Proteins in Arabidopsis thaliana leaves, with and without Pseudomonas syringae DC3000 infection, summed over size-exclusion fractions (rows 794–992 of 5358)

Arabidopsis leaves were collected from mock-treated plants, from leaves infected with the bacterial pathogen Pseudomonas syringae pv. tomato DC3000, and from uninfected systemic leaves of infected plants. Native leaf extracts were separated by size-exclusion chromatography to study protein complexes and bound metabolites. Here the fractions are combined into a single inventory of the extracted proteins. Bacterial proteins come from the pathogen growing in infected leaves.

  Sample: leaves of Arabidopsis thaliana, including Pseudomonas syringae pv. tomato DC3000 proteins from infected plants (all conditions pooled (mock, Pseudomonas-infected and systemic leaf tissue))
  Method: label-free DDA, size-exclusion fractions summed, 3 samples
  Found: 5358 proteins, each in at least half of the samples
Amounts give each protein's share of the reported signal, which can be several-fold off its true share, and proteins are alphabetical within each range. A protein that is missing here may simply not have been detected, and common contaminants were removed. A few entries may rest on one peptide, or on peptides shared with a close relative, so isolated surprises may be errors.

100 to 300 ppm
  AAE7, Acetate/butyrate--CoA ligase AAE7, peroxisomal
  ABCE2, ABC transporter E family member 2
  ABCF1, ABC transporter F family member 1
  ABCI6, ABC transporter I family member 6, chloroplastic
  ACLA-3, ATP-citrate synthase alpha chain protein 3
  ACR12, ACT domain-containing protein ACR12
  ACX4, Acyl-coenzyme A oxidase 4, peroxisomal
  ADF2, Actin-depolymerizing factor 2
  AGAL1, Alpha-galactosidase 1
  AGT2, Alanine--glyoxylate aminotransferase 2 homolog 1, mitochondrial
  AMI1, Amidase 1
  AMY3, Alpha-amylase 3, chloroplastic
  APS2, ATP sulfurylase 2
  AQI, N-acyl-aliphatic-L-amino acid amidohydrolase
  ARD3, Acireductone dioxygenase 3
  ASD1, Alpha-L-arabinofuranosidase 1
  At1g01080, At1g01080/T25K16_7
  At1g06650, 1-aminocyclopropane-1-carboxylate oxidase homolog 3
  At1g13930, Nodulin-related protein 2
  At1g16350, Inosine-5'-monophosphate dehydrogenase 2
  At1g18270, Ketose-bisphosphate aldolase class-II family protein
  At1g65010, Putative WEB family protein At1g65010, chloroplastic
  At1g66430, Probable fructokinase-6, chloroplastic
  At1g68590, Small ribosomal subunit protein cS23z
  At1g70820, phosphoglucomutase (alpha-D-glucose-1,6-bisphosphate-dependent)
  At2g17340, Damage-control phosphatase At2g17340
  At2g20690, Riboflavin synthase
  At2g30620, Histone H1.2
  At2g32520, Alpha/beta-Hydrolases superfamily protein
  At2g37690, phosphoribosylaminoimidazole carboxylase
  At2g40660, Nucleic acid-binding, OB-fold-like protein
  At2g43560, peptidylprolyl isomerase
  At2g43945, Cysteine sulfinate desulfinase/cysteine desulfurase and related enzymes
  At3g02760, Histidine--tRNA ligase, cytoplasmic
  At3g16530, Lectin-like protein At3g16530
  At3g17020, AT3g17020/K14A17_14
  At3g26720, Alpha-mannosidase At3g26720
  At3g62530, ARM repeat superfamily protein
  At4g17830, Acetylornithine deacetylase
  At4g28440, Uncharacterized protein At4g28440
  At4g29120, Probable 3-hydroxyisobutyrate dehydrogenase-like 1, mitochondrial
  At5g10160, 3-hydroxyacyl-[acyl-carrier-protein] dehydratase
  At5g14590, Isocitrate dehydrogenase [NADP], chloroplastic/mitochondrial
  At5g64460, Phosphoglycerate mutase-like protein 1
  atpE, ATP synthase epsilon chain, chloroplastic
  ATUSP, AT3g53990
  ATX1, Copper transport protein ATX1
  BAM3, Beta-amylase 3, chloroplastic
  BCAT3, Branched-chain-amino-acid aminotransferase
  BCE2, Lipoamide acyltransferase component of branched-chain alpha-keto acid dehydrogenase complex, mitochondrial
  BGAL2, Beta-galactosidase 2
  BGLC1, Beta-D-glucan exohydrolase-like protein
  BGLU44, Beta-glucosidase 44
  BLP1, Is a member of the PF|00364 Biotin-requiring enzymes family
  BXL7, Probable beta-D-xylosidase 7
  CARA, Carbamoyl phosphate synthase small chain, chloroplastic
  CBL, Cystathionine beta-lyase, chloroplastic
  CCH, Copper transport protein CCH
  CCOAOMT1, Caffeoyl-CoA O-methyltransferase 1
  CLPD, Chaperone protein ClpD, chloroplastic
  CLPP3, ATP-dependent Clp protease proteolytic subunit 3, chloroplastic
  CP33C, RNA-binding (RRM/RBD/RNP motifs) family protein
  CSY2, Citrate synthase 2, peroxisomal
  DCF, HXXXD-type acyl-transferase family protein
  DL4070W, Uncharacterized protein
  DLK2, Alpha/beta-Hydrolases superfamily protein
  DRP1A, Phragmoplastin DRP1A
  DSP4, Phosphoglucan phosphatase DSP4, chloroplastic
  EBM, Mannosylglycoprotein endo-beta-mannosidase
  EIF(ISO)4G1, Eukaryotic translation initiation factor isoform 4G-1
  EIF2B, Eukaryotic translation initiation factor 2 subunit beta
  EMB2369, Leucine--tRNA ligase, chloroplastic/mitochondrial
  EMB2761, Threonine--tRNA ligase, chloroplastic/mitochondrial 2
  ENGD-2, Obg-like ATPase 1
  F17A17.6, thiohydroximate-O-sulfate sulfate/sulfur-lyase (nitrile-forming)
  F1P2.140, Alpha/beta-Hydrolases superfamily protein
  FAP1, Fatty-acid-binding protein 1
  FAP3, Fatty-acid-binding protein 3, chloroplastic
  FLA13, Fasciclin-like arabinogalactan protein 13
  FLA7, Fasciclin-like arabinogalactan protein 7
  FMT, Clustered mitochondria protein
  FPS1, Farnesyl pyrophosphate synthase 1, mitochondrial
  FTSZ2-1, Cell division protein FtsZ homolog 2-1, chloroplastic
  fusA, Elongation factor G from Pseudomonas syringae
  G6PD1, Glucose-6-phosphate 1-dehydrogenase 1, chloroplastic
  G6PD5, Glucose-6-phosphate 1-dehydrogenase 5, cytoplasmic
  GATA, Glutamyl-tRNA(Gln) amidotransferase subunit A, chloroplastic/mitochondrial
  GLU2, Ferredoxin-dependent glutamate synthase 2, chloroplastic
  GPX2, Probable glutathione peroxidase 2
  HEXO1, Beta-hexosaminidase 1
  HISN1B, ATP phosphoribosyltransferase 2, chloroplastic
  HOP2, Hsp70-Hsp90 organizing protein 2
  HSK, Homoserine kinase
  HSP70-9, Heat shock 70 kDa protein 9, mitochondrial
  HSP90-3, Heat shock protein 90-3
  HSP90-6, Heat shock protein 90-6, mitochondrial
  HTR4, Histone H3.3
  IBR3, Probable acyl-CoA dehydrogenase IBR3
  IF3-4, Translation initiation factor IF3-4, chloroplastic
  IGPS, Indole-3-glycerol phosphate synthase, chloroplastic
  IPP1, Isopentenyl-diphosphate Delta-isomerase I, chloroplastic
  katG, Catalase-peroxidase from Pseudomonas syringae
  KETCH1, ARM repeat superfamily protein
  KIN2, Stress-induced protein KIN2
  KTI4, Kunitz trypsin inhibitor 4
  LKR, Lysine-ketoglutarate reductase/saccharopine dehydrogenase bifunctional enzyme
  LPA3, Protein LPA3
  MCD7.8, Pyruvate kinase
  MFP2, Peroxisomal fatty acid beta-oxidation multifunctional protein MFP2
  MJC20.7, Metal-dependent protein hydrolase
  ML3, MD-2-related lipid-recognition protein 3
  MMT1, Methionine S-methyltransferase
  MOJ9.20, Eukaryotic aspartyl protease family protein
  MRF3, MA3 DOMAIN-CONTAINING TRANSLATION REGULATORY FACTOR 3
  MSI4, WD-40 repeat-containing protein MSI4
  NAA15, N-terminal acetyltransferase A complex auxiliary subunit NAA15
  NAGK, Acetylglutamate kinase, chloroplastic
  NHO1, glycerol kinase
  NIFS1, Cysteine desulfurase, mitochondrial
  NLP3, Omega-amidase, chloroplastic
  NRS/ER, Bifunctional dTDP-4-dehydrorhamnose 3,5-epimerase/dTDP-4-dehydrorhamnose reductase
  NTF2A, Nuclear transport factor 2A
  NTR2, Thioredoxin reductase 2
  NUDT3, Nudix hydrolase 3
  NUDT7, Nudix hydrolase 7
  NUF2, Kinetochore protein NUF2 homolog
  OASC, Cysteine synthase, mitochondrial
  OMT1, Flavone 3'-O-methyltransferase 1
  OPR1, 12-oxophytodienoate reductase 1
  OVA9, Glutamine--tRNA ligase, cytoplasmic
  PAB8, Polyadenylate-binding protein 8
  PAD1, Proteasome subunit alpha type-7-A
  PAE11, Pectin acetylesterase 11
  PAP9, Probable plastid-lipid-associated protein 9, chloroplastic
  PATL2, Patellin-2
  PATL3, Patellin-3
  PATL4, Patellin-4
  PBB1, Proteasome subunit beta type-7-A
  PCNA2, Proliferating cell nuclear antigen 2
  PDC2, Pyruvate decarboxylase 2
  PDX13, Pyridoxal 5'-phosphate synthase subunit PDX1.3
  PFK3, ATP-dependent 6-phosphofructokinase 3
  PFP-ALPHA1, Pyrophosphate--fructose 6-phosphate 1-phosphotransferase subunit alpha 1
  PGD1, 6-phosphogluconate dehydrogenase, decarboxylating 1, chloroplastic
  PGDH3, D-3-phosphoglycerate dehydrogenase 3, chloroplastic
  PIP, Proline iminopeptidase
  PPA1, Soluble inorganic pyrophosphatase 1
  PRS4, Ribose-phosphate pyrophosphokinase 4
  PSAE1, Photosystem I reaction center subunit IV A, chloroplastic
  PSPTO_4108, High-affinity branched-chain amino acid ABC transporter, periplasmic amino acid-binding protein from Pseudomonas syringae
  PTAC17, At1g80480
  PTP1, Protein-tyrosine-phosphatase PTP1
  PU1, Pullulanase 1, chloroplastic
  PUR5, Phosphoribosylformylglycinamidine cyclo-ligase, chloroplastic
  PXM16, Insulin-degrading enzyme-like 1, peroxisomal
  PYD1, Dihydropyrimidine dehydrogenase (NADP(+)), chloroplastic
  PYD3, Beta-ureidopropionase
  PYRB, Aspartate carbamoyltransferase, chloroplastic
  RBG5, Glycine-rich RNA-binding protein 5, mitochondrial
  RBG8, Glycine-rich RNA-binding protein 8
  RCCR, Red chlorophyll catabolite reductase, chloroplastic
  RNJ, Ribonuclease J
  RPL10A, Large ribosomal subunit protein uL16z
  RPL11A, Large ribosomal subunit protein uL5z
  RPL18C, Large ribosomal subunit protein eL18x
  RPL23AB, Ribosomal protein L23AB
  RPL32A, Large ribosomal subunit protein eL32z
  RPL34B, Large ribosomal subunit protein eL34y
  rplB, Large ribosomal subunit protein uL2 from Pseudomonas syringae
  rpoC, DNA-directed RNA polymerase subunit beta' from Pseudomonas syringae
  RPS10, Small ribosomal subunit protein uS10c
  RPS21B, Small ribosomal subunit protein eS21z
  RPS3AA, Small ribosomal subunit protein eS1z
  RPS6, Small ribosomal subunit protein bS6c
  RPS6A, Small ribosomal subunit protein eS6z
  RPS7A, Small ribosomal subunit protein eS7z
  rpsB, Small ribosomal subunit protein uS2 from Pseudomonas syringae
  rpsD, Small ribosomal subunit protein uS4 from Pseudomonas syringae
  S-ACP-DES5, Stearoyl-[acyl-carrier-protein] 9-desaturase 5, chloroplastic
  SAFE1, Rubisco methyltransferase family protein
  SAP2, Eukaryotic aspartyl protease family protein
  SBT1.7, Subtilisin-like protease SBT1.7
  SBT4.1, Subtilisin-like protease SBT4.1
  SOQ1, Protein SUPPRESSOR OF QUENCHING 1, chloroplastic
  SOT18, Cytosolic sulfotransferase 18
  SPDSYN1, Spermidine synthase 1
  STIC2, Nucleoid-associated protein At2g24020, chloroplastic
  STR2, Thiosulfate/3-mercaptopyruvate sulfurtransferase 2
  sucD, Succinate--CoA ligase [ADP-forming] subunit alpha from Pseudomonas syringae
  terE, Tellurium resistance protein TerE from Pseudomonas syringae
  TIF3I1, Eukaryotic translation initiation factor 3 subunit I
  TIF4A-2, Eukaryotic initiation factor 4A-2
  UBP14, Ubiquitin carboxyl-terminal hydrolase 14
  UGT74B1, UDP-glycosyltransferase 74B1
  UMK3, UMP-CMP kinase 3
  UXS3, UDP-glucuronic acid decarboxylase 3
  VCL1, Protein VACUOLELESS1
  VIK, Serine/threonine-protein kinase VIK
  YCF54, Protein YCF54, chloroplastic